## Arabidopsis thaliana SEOB Protein SIEVE ELEMENT OCCLUSION B

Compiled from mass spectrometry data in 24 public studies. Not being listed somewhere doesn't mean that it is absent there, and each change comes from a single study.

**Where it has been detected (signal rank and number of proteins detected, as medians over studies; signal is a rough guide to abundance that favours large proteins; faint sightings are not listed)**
* root | rank 910 of 5700 (6 studies, 540 to 1900)
* leaf | rank 920 of 2600 (3 studies, 210 to 1800)
* seedling | rank 1900 of 5100 (6 studies, 1400 to 3000)
* shoot | rank 2300 of 5200 (4 studies, 1600 to 2700)
* whole plant | rank 4000 of 7400 (2 studies, 2300 to 5800)

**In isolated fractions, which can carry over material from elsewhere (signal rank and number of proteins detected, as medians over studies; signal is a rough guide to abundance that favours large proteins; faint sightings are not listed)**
* leaf, cell wall | rank 160 of 2300 (1 study)
* inflorescence, nuclei-enriched extract | rank 280 of 3200 (1 study)

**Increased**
* snap33-1 mutant vs wild type, in 12-day-old Arabidopsis thaliana seedlings: 2× (n=3)

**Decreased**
* pNHP1 line vs wild type, in leaves of 28-day-old Arabidopsis thaliana plants: 1.9× (n=3)
* pNHP2 line vs wild type, in leaves of 28-day-old Arabidopsis thaliana plants: 2.9× (n=3)
* proUBQ10::sfGFP-MfnG (OMY-producing) vs wild type, in roots of 14-day-old Arabidopsis thaliana seedlings grown on MS Gelzan plates: 2.3× (n=3)
* lon1-1 mutant vs wild type Col-0, in 8-day-old dark-grown seedlings of Arabidopsis thaliana: 1.8× (n=3)
* nitrogen starvation vs control with nitrogen, in Arabidopsis thaliana Col-0 plants: 4.3× (n=4)

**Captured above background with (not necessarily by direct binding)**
* GFP-FREE1 pull-down vs GFP alone, in anti-GFP pull-downs from Arabidopsis thaliana seedlings: quantified only in GFP-FREE1 (n=3)

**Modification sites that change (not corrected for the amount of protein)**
* K689 ubiquitination (K-ε-GG) (Q9SS87): dexamethasone (10 µM, 6 h, VND7 induction) vs mock, in VND7-VP16-GR line, in 10-day-old Arabidopsis thaliana seedlings: 1.6× higher (n=4)